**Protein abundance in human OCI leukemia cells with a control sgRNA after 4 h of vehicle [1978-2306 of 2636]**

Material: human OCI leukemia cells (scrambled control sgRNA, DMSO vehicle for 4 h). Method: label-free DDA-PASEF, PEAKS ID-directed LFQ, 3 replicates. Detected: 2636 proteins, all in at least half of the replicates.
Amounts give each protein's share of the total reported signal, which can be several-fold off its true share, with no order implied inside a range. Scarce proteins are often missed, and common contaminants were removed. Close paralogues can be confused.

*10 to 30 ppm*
ABI1 Abl interactor 1 [Q8IZP0]
ABRAXAS2 BRISC complex subunit Abraxas 2 [Q15018]
ACBD3 Golgi resident protein GCP60 [Q9H3P7]
ACBD6 Acyl-CoA-binding domain-containing protein 6 [Q9BR61]
ADAM10 Disintegrin and metalloproteinase domain-containing protein 10 [O14672]
AKT2 RAC-beta serine/threonine-protein kinase [P31751]
AMPD2 AMP deaminase 2 [Q01433]
ANKS1A Ankyrin repeat and SAM domain-containing protein 1A [Q92625]
AP1M1 AP-1 complex subunit mu-1 [Q9BXS5]
AP2A1 AP-2 complex subunit alpha-1 [O95782]
ARAP1 Arf-GAP with Rho-GAP domain, ANK repeat and PH domain-containing protein 1 [Q96P48]
ARHGEF6 Rho guanine nucleotide exchange factor 6 [Q15052]
ASRGL1 Isoaspartyl peptidase/L-asparaginase [Q7L266]
ATL2 Atlastin-2 [Q8NHH9]
ATXN2 Ataxin-2 [Q99700]
BCL10 B-cell lymphoma/leukemia 10 [O95999]
BLOC1S5 Biogenesis of lysosome-related organelles complex 1 subunit 5 [Q8TDH9]
BRD2 Bromodomain-containing protein 2 [P25440]
BST2 Bone marrow stromal antigen 2 [Q10589]
CASP3 Caspase-3 [P42574]
CBX2 Chromobox protein homolog 2 [Q14781]
CCNB2 G2/mitotic-specific cyclin-B2 [O95067]
CCPG1 Cell cycle progression protein 1 [Q9ULG6]
CCZ1 Vacuolar fusion protein CCZ1 homolog [P86791]
CDCA7L Cell division cycle-associated 7-like protein [Q96GN5]
CDYL Chromodomain Y-like protein [Q9Y232]
CEP43 Centrosomal protein 43 [O95684]
CERS2 Ceramide synthase 2 [Q96G23]
CETN2 Centrin-2 [P41208]
CFAP298 Cilia- and flagella-associated protein 298 [P57076]
CHRAC1 Chromatin accessibility complex protein 1 [Q9NRG0]
CLPB Mitochondrial disaggregase [Q9H078]
CMC1 COX assembly mitochondrial protein homolog [Q7Z7K0]
CMSS1 Protein CMSS1 [Q9BQ75]
CMTR1 Cap-specific mRNA (nucleoside-2'-O-)-methyltransferase 1 [Q8N1G2]
COX17 Cytochrome c oxidase copper chaperone [Q14061]
CRNKL1 Crooked neck-like protein 1 [Q9BZJ0]
CRTAP Cartilage-associated protein [O75718]
CUEDC2 CUE domain-containing protein 2 [Q9H467]
CWC25 Pre-mRNA-splicing factor CWC25 homolog [Q9NXE8]
CWC27 Spliceosome-associated protein CWC27 homolog [Q6UX04]
DBI Acyl-CoA-binding protein [P07108]
DBNL Drebrin-like protein [Q9UJU6]
DCAF13 DDB1- and CUL4-associated factor 13 [Q9NV06]
DCTN5 Dynactin subunit 5 [Q9BTE1]
DDX27 Probable ATP-dependent RNA helicase DDX27 [Q96GQ7]
DDX51 ATP-dependent RNA helicase DDX51 [Q8N8A6]
DDX54 ATP-dependent RNA helicase DDX54 [Q8TDD1]
DHX29 ATP-dependent RNA helicase DHX29 [Q7Z478]
DIAPH3 Protein diaphanous homolog 3 [Q9NSV4]
DLST Dihydrolipoyllysine-residue succinyltransferase component of 2-oxoglutarate dehydrogenase complex, mitochondrial [P36957]
DNM3 Dynamin-3 [Q9UQ16]
DOK3 Docking protein 3 [Q7L591]
DRG2 Developmentally-regulated GTP-binding protein 2 [P55039]
ECI1 Enoyl-CoA delta isomerase 1, mitochondrial [P42126]
EDC3 Enhancer of mRNA-decapping protein 3 [Q96F86]
EIF1B Eukaryotic translation initiation factor 1b [O60739]
EIF2B2 Translation initiation factor eIF2B subunit beta [P49770]
EMC2 ER membrane protein complex subunit 2 [Q15006]
ERI1 3'-5' exoribonuclease 1 [Q8IV48]
ESYT2 Extended synaptotagmin-2 [A0FGR8]
ETFDH Electron transfer flavoprotein-ubiquinone oxidoreductase, mitochondrial [Q16134]
EZH2 Histone-lysine N-methyltransferase EZH2 [Q15910]
FLII Protein flightless-1 homolog [Q13045]
GAPVD1 GTPase-activating protein and VPS9 domain-containing protein 1 [Q14C86]
GAS7 Growth arrest-specific protein 7 [O60861]
GGA2 ADP-ribosylation factor-binding protein GGA2 [Q9UJY4]
GK Glycerol kinase [P32189]
GK3 Glycerol kinase 3 [Q14409]
GMNN Geminin [O75496]
GMPR GMP reductase 1 [P36959]
GOLGA3 Golgin subfamily A member 3 [Q08378]
GOLGA4 Golgin subfamily A member 4 [Q13439]
GOLGA8M Golgin subfamily A member 8M [H3BSY2]
GTF2E2 Transcription initiation factor IIE subunit beta [P29084]
H1-1 Histone H1.1 [Q02539]
HLTF Helicase-like transcription factor [Q14527]
HSP90AB3P Putative heat shock protein HSP 90-beta-3 [Q58FF7]
IMP4 U3 small nucleolar ribonucleoprotein protein IMP4 [Q96G21]
INTS13 Integrator complex subunit 13 [Q9NVM9]
INTS3 Integrator complex subunit 3 [Q68E01]
IQGAP2 Ras GTPase-activating-like protein IQGAP2 [Q13576]
IRF2BP1 Interferon regulatory factor 2-binding protein 1 [Q8IU81]
KIF20A Kinesin-like protein KIF20A [O95235]
KRAS GTPase KRas [P01116]
LIMD2 LIM domain-containing protein 2 [Q9BT23]
LUZP1 Leucine zipper protein 1 [Q86V48]
LZIC Protein LZIC [Q8WZA0]
MAK16 Protein MAK16 homolog [Q9BXY0]
MAP3K7 Mitogen-activated protein kinase kinase kinase 7 [O43318]
MARK3 MAP/microtubule affinity-regulating kinase 3 [P27448]
MAX Protein max [P61244]
METTL1 tRNA (guanine-N(7)-)-methyltransferase [Q9UBP6]
MIA3 Transport and Golgi organization protein 1 homolog [Q5JRA6]
MORC3 MORC family CW-type zinc finger protein 3 [Q14149]
MORF4L2 Mortality factor 4-like protein 2 [Q15014]
MRPL15 Large ribosomal subunit protein uL15m [Q9P015]
MRPL4 Large ribosomal subunit protein uL4m [Q9BYD3]
MRPL44 Large ribosomal subunit protein mL44 [Q9H9J2]
MRPS10 Small ribosomal subunit protein uS10m [P82664]
MRPS23 Small ribosomal subunit protein mS23 [Q9Y3D9]
MRPS24 Small ribosomal subunit protein uS3m [Q96EL2]
MRPS31 Small ribosomal subunit protein mS31 [Q92665]
MRPS7 Small ribosomal subunit protein uS7m [Q9Y2R9]
MRPS9 Small ribosomal subunit protein uS9m [P82933]
MYB Transcriptional activator Myb [P10242]
NAGK N-acetyl-D-glucosamine kinase [Q9UJ70]
NCF1 Neutrophil cytosol factor 1 [P14598]
NCK1 SH2/SH3 adapter protein NCK1 [P16333]
NDC80 Kinetochore protein NDC80 homolog [O14777]
NDUFS3 NADH dehydrogenase [ubiquinone] iron-sulfur protein 3, mitochondrial [O75489]
NSMCE2 E3 SUMO-protein ligase NSE2 [Q96MF7]
NUDT4 Diphosphoinositol polyphosphate phosphohydrolase 2 [Q9NZJ9]
NUP107 Nuclear pore complex protein Nup107 [P57740]
NUP160 Nuclear pore complex protein Nup160 [Q12769]
NUP85 Nuclear pore complex protein Nup85 [Q9BW27]
NXF1 Nuclear RNA export factor 1 [Q9UBU9]
OBI1 ORC ubiquitin ligase 1 [Q5W0B1]
OGDH 2-oxoglutarate dehydrogenase complex component E1 [Q02218]
ORC1 Origin recognition complex subunit 1 [Q13415]
PAF1 RNA polymerase II-associated factor 1 homolog [Q8N7H5]
PBRM1 Protein polybromo-1 [Q86U86]
PCF11 Pre-mRNA cleavage complex 2 protein Pcf11 [O94913]
PCK2 Phosphoenolpyruvate carboxykinase [GTP], mitochondrial [Q16822]
PDE12 2',5'-phosphodiesterase 12 [Q6L8Q7]
PDRG1 p53 and DNA damage-regulated protein 1 [Q9NUG6]
PDXDC1 Pyridoxal-dependent decarboxylase domain-containing protein 1 [Q6P996]
PEX14 Peroxisomal membrane protein PEX14 [O75381]
PHF3 PHD finger protein 3 [Q92576]
PNO1 RNA-binding protein PNO1 [Q9NRX1]
POFUT1 GDP-fucose protein O-fucosyltransferase 1 [Q9H488]
POGZ Pogo transposable element with ZNF domain [Q7Z3K3]
POLA1 DNA polymerase alpha catalytic subunit [P09884]
POLR1G DNA-directed RNA polymerase I subunit RPA34 [O15446]
POLR3C DNA-directed RNA polymerase III subunit RPC3 [Q9BUI4]
PPP1R12A Protein phosphatase 1 regulatory subunit 12A [O14974]
PSMF1 Proteasome inhibitor PI31 subunit [Q92530]
PSPH Phosphoserine phosphatase [P78330]
PSTPIP1 Proline-serine-threonine phosphatase-interacting protein 1 [O43586]
PTGS1 Prostaglandin G/H synthase 1 [P23219]
PTPA Serine/threonine-protein phosphatase 2A activator [Q15257]
PTPN23 Tyrosine-protein phosphatase non-receptor type 23 [Q9H3S7]
QKI KH domain-containing RNA-binding protein QKI [Q96PU8]
RAB35 Ras-related protein Rab-35 [Q15286]
RAB3GAP2 Rab3 GTPase-activating protein non-catalytic subunit [Q9H2M9]
RAB5B Ras-related protein Rab-5B [P61020]
RAP1A Ras-related protein Rap-1A [P62834]
RBM33 RNA-binding protein 33 [Q96EV2]
RFLNB Refilin-B [Q8N5W9]
RHEB GTP-binding protein Rheb [Q15382]
RIOX2 Ribosomal oxygenase 2 [Q8IUF8]
ROCK1 Rho-associated protein kinase 1 [Q13464]
RRP7A Ribosomal RNA-processing protein 7 homolog A [Q9Y3A4]
RXRB Retinoic acid receptor RXR-beta [P28702]
SCAF1 Splicing factor, arginine/serine-rich 19 [Q9H7N4]
SCFD1 Sec1 family domain-containing protein 1 [Q8WVM8]
SEC23IP SEC23-interacting protein [Q9Y6Y8]
SERPINB6 Serpin B6 [P35237]
SGF29 SAGA-associated factor 29 [Q96ES7]
SLC16A3 Monocarboxylate transporter 4 [O15427]
SLC25A22 Mitochondrial glutamate carrier 1 [Q9H936]
SMC5 Structural maintenance of chromosomes protein 5 [Q8IY18]
SPAG9 C-Jun-amino-terminal kinase-interacting protein 4 [O60271]
SPC25 Kinetochore protein Spc25 [Q9HBM1]
SPCS2 Signal peptidase complex subunit 2 [Q15005]
SRRT Serrate RNA effector molecule homolog [Q9BXP5]
SSNA1 Microtubule nucleation factor SSNA1 [O43805]
STAG2 Cohesin subunit SA-2 [Q8N3U4]
TACO1 Translational activator of cytochrome c oxidase 1 [Q9BSH4]
TESC Calcineurin B homologous protein 3 [Q96BS2]
THYN1 Thymocyte nuclear protein 1 [Q9P016]
TIAL1 Nucleolysin TIAR [Q01085]
TLE3 Transducin-like enhancer protein 3 [Q04726]
TLK2 Serine/threonine-protein kinase tousled-like 2 [Q86UE8]
TMEM43 Transmembrane protein 43 [Q9BTV4]
TNPO1 Transportin-1 [Q92973]
TOE1 Target of EGR1 protein 1 [Q96GM8]
TP53BP1 TP53-binding protein 1 [Q12888]
TRIP4 Activating signal cointegrator 1 [Q15650]
TUBA4A Tubulin alpha-4A chain [P68366]
TUBB3 Tubulin beta-3 chain [Q13509]
TUBB4B Tubulin beta-4B chain [P68371]
UBE2K Ubiquitin-conjugating enzyme E2 K [P61086]
UBXN7 UBX domain-containing protein 7 [O94888]
UFD1 Ubiquitin recognition factor in ER-associated degradation protein 1 [Q92890]
UGDH UDP-glucose 6-dehydrogenase [O60701]
UTP11 Probable U3 small nucleolar RNA-associated protein 11 [Q9Y3A2]
VAMP8 Vesicle-associated membrane protein 8 [Q9BV40]
VEZF1 Vascular endothelial zinc finger 1 [Q14119]
VPS33A Vacuolar protein sorting-associated protein 33A [Q96AX1]
WDR3 WD repeat-containing protein 3 [Q9UNX4]
WDR70 WD repeat-containing protein 70 [Q9NW82]
YME1L1 ATP-dependent zinc metalloprotease YME1L1 [Q96TA2]
ZC3H4 Zinc finger CCCH domain-containing protein 4 [Q9UPT8]
ZMAT2 Zinc finger matrin-type protein 2 [Q96NC0]
ZMYM3 Zinc finger MYM-type protein 3 [Q14202]
ZNF143 Zinc finger protein 143 [P52747]
ZNF146 Zinc finger protein OZF [Q15072]
ZW10 Centromere/kinetochore protein zw10 homolog [O43264]
ZWINT Outer kinetochore KNL1 complex subunit ZWINT [O95229]

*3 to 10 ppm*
ACSL1 Long-chain-fatty-acid--CoA ligase 1 [P33121]
AKAP17A A-kinase anchor protein 17A [Q02040]
ALDH5A1 Succinate-semialdehyde dehydrogenase, mitochondrial [P51649]
ANKZF1 tRNA endonuclease ANKZF1 [Q9H8Y5]
ARL3 ADP-ribosylation factor-like protein 3 [P36405]
ARL6IP4 ADP-ribosylation factor-like protein 6-interacting protein 4 [Q66PJ3]
ARMC6 Armadillo repeat-containing protein 6 [Q6NXE6]
ASPH Aspartyl/asparaginyl beta-hydroxylase [Q12797]
ATP6V1E2 V-type proton ATPase subunit E 2 [Q96A05]
ATRX Transcriptional regulator ATRX [P46100]
BDH1 D-beta-hydroxybutyrate dehydrogenase, mitochondrial [Q02338]
CARM1 Histone-arginine methyltransferase CARM1 [Q86X55]
CASP4 Caspase-4 [P49662]
CCDC22 Coiled-coil domain-containing protein 22 [O60826]
CDCA2 Cell division cycle-associated protein 2 [Q69YH5]
CDK11B Cyclin-dependent kinase 11B [P21127]
CEBPG CCAAT/enhancer-binding protein gamma [P53567]
CETN3 Centrin-3 [O15182]
CSNK1A1 Casein kinase I isoform alpha [P48729]
DDOST Dolichyl-diphosphooligosaccharide--protein glycosyltransferase 48 kDa subunit [P39656]
DNPEP Aspartyl aminopeptidase [Q9ULA0]
DOCK2 Dedicator of cytokinesis protein 2 [Q92608]
DOK1 Docking protein 1 [Q99704]
EEFSEC Selenocysteine-specific elongation factor [P57772]
EFL1 Elongation factor-like GTPase 1 [Q7Z2Z2]
ELMO1 Engulfment and cell motility protein 1 [Q92556]
EPHX1 Epoxide hydrolase 1 [P07099]
EVL Ena/VASP-like protein [Q9UI08]
EXOC4 Exocyst complex component 4 [Q96A65]
FAM76A Protein FAM76A [Q8TAV0]
FECH Ferrochelatase, mitochondrial [P22830]
FOXJ3 Forkhead box protein J3 [Q9UPW0]
FYTTD1 UAP56-interacting factor [Q96QD9]
GBA1 Lysosomal acid glucosylceramidase [P04062]
GEMIN5 Gem-associated protein 5 [Q8TEQ6]
GNL3L Guanine nucleotide-binding protein-like 3-like protein [Q9NVN8]
GOLGA5 Golgin subfamily A member 5 [Q8TBA6]
GOLIM4 Golgi integral membrane protein 4 [O00461]
HCCS Holocytochrome c-type synthase [P53701]
HEATR3 HEAT repeat-containing protein 3 [Q7Z4Q2]
HELLS Lymphoid-specific helicase [Q9NRZ9]
HMG20A High mobility group protein 20A [Q9NP66]
HMMR Hyaluronan mediated motility receptor [O75330]
HPF1 Histone PARylation factor 1 [Q9NWY4]
IPO8 Importin-8 [O15397]
IVD Isovaleryl-CoA dehydrogenase, mitochondrial [P26440]
KIF20B Kinesin-like protein KIF20B [Q96Q89]
LAMP5 Lysosome-associated membrane glycoprotein 5 [Q9UJQ1]
LARP4B La-related protein 4B [Q92615]
LGALS3 Galectin-3 [P17931]
MAZ Myc-associated zinc finger protein [P56270]
MEAF6 Chromatin modification-related protein MEAF6 [Q9HAF1]
MLH1 DNA mismatch repair protein Mlh1 [P40692]
MLLT1 Protein ENL [Q03111]
MRGBP MRG/MORF4L-binding protein [Q9NV56]
MRPL45 Large ribosomal subunit protein mL45 [Q9BRJ2]
MRPS11 Small ribosomal subunit protein uS11m [P82912]
MTPAP Poly(A) RNA polymerase, mitochondrial [Q9NVV4]
MYCBP2 E3 ubiquitin-protein ligase MYCBP2 [O75592]
MYH10 Myosin-10 [P35580]
NAA16 N-alpha-acetyltransferase 16, NatA auxiliary subunit [Q6N069]
NFKB1 Nuclear factor NF-kappa-B p105 subunit [P19838]
NIBAN1 Protein Niban 1 [Q9BZQ8]
NOP16 Nucleolar protein 16 [Q9Y3C1]
NQO1 NAD(P)H dehydrogenase [quinone] 1 [P15559]
NUCB1 Nucleobindin-1 [Q02818]
NUDT1 Oxidized purine nucleoside triphosphate hydrolase [P36639]
OCRL Inositol polyphosphate 5-phosphatase OCRL [Q01968]
OSBPL3 Oxysterol-binding protein-related protein 3 [Q9H4L5]
PAIP1 Polyadenylate-binding protein-interacting protein 1 [Q9H074]
PAK1IP1 p21-activated protein kinase-interacting protein 1 [Q9NWT1]
PDLIM5 PDZ and LIM domain protein 5 [Q96HC4]
PFAS Phosphoribosylformylglycinamidine synthase [O15067]
PHACTR2 Phosphatase and actin regulator 2 [O75167]
PM20D2 Xaa-Arg dipeptidase [Q8IYS1]
PNKP Bifunctional polynucleotide phosphatase/kinase [Q96T60]
PNPO Pyridoxine-5'-phosphate oxidase [Q9NVS9]
POR NADPH--cytochrome P450 reductase [P16435]
PPIP5K2 Inositol hexakisphosphate and diphosphoinositol-pentakisphosphate kinase 2 [O43314]
PRPF38A Pre-mRNA-splicing factor 38A [Q8NAV1]
PSME3IP1 PSME3-interacting protein [Q9GZU8]
PTCD3 Small ribosomal subunit protein mS39 [Q96EY7]
RAB27A Ras-related protein Rab-27A [P51159]
RACGAP1 Rac GTPase-activating protein 1 [Q9H0H5]
RBM7 RNA-binding protein 7 [Q9Y580]
RCSD1 CapZ-interacting protein [Q6JBY9]
REXO4 RNA exonuclease 4 [Q9GZR2]
RHOG Rho-related GTP-binding protein RhoG [P84095]
RNF114 E3 ubiquitin-protein ligase RNF114 [Q9Y508]
RPP30 Ribonuclease P protein subunit p30 [P78346]
RRM1 Ribonucleoside-diphosphate reductase large subunit [P23921]
RTCA RNA 3'-terminal phosphate cyclase [O00442]
SDAD1 Protein SDA1 homolog [Q9NVU7]
SDF4 45 kDa calcium-binding protein [Q9BRK5]
SEC24C Protein transport protein Sec24C [P53992]
SEC62 Translocation protein SEC62 [Q99442]
SEPHS1 Selenide, water dikinase 1 [P49903]
SHOC2 Leucine-rich repeat protein SHOC-2 [Q9UQ13]
SLC4A1AP Kanadaptin [Q9BWU0]
SMC6 Structural maintenance of chromosomes protein 6 [Q96SB8]
SRGAP2C SLIT-ROBO Rho GTPase-activating protein 2C [P0DJJ0]
SRRM2 Serine/arginine repetitive matrix protein 2 [Q9UQ35]
STAT5B Signal transducer and activator of transcription 5B [P51692]
STIM1 Stromal interaction molecule 1 [Q13586]
STK3 Serine/threonine-protein kinase 3 [Q13188]
STK39 STE20/SPS1-related proline-alanine-rich protein kinase [Q9UEW8]
TGOLN2 Trans-Golgi network integral membrane protein 2 [O43493]
TIPRL TIP41-like protein [O75663]
TMEM120A Transmembrane protein 120A [Q9BXJ8]
TRIAP1 TP53-regulated inhibitor of apoptosis 1 [O43715]
TRIM26 Tripartite motif-containing protein 26 [Q12899]
UBE2C Ubiquitin-conjugating enzyme E2 C [O00762]
UBE2Z Ubiquitin-conjugating enzyme E2 Z [Q9H832]
UBR5 E3 ubiquitin-protein ligase UBR5 [O95071]
UIMC1 BRCA1-A complex subunit RAP80 [Q96RL1]
UQCRC1 Cytochrome b-c1 complex subunit 1, mitochondrial [P31930]
URI1 Unconventional prefoldin RPB5 interactor 1 [O94763]
USP13 Ubiquitin carboxyl-terminal hydrolase 13 [Q92995]
USP24 Ubiquitin carboxyl-terminal hydrolase 24 [Q9UPU5]
USP47 Ubiquitin carboxyl-terminal hydrolase 47 [Q96K76]
USP9X Ubiquitin carboxyl-terminal hydrolase 9X [Q93008]
VPS13C Intermembrane lipid transfer protein VPS13C [Q709C8]
WDR36 WD repeat-containing protein 36 [Q8NI36]
XRCC1 DNA repair protein XRCC1 [P18887]
ZC3H11A Zinc finger CCCH domain-containing protein 11A [O75152]
ZC3HC1 Zinc finger C3HC-type protein 1 [Q86WB0]
ZCCHC3 Zinc finger CCHC domain-containing protein 3 [Q9NUD5]
ZNF622 Cytoplasmic 60S subunit biogenesis factor ZNF622 [Q969S3]
ZNF76 Zinc finger protein 76 [P36508]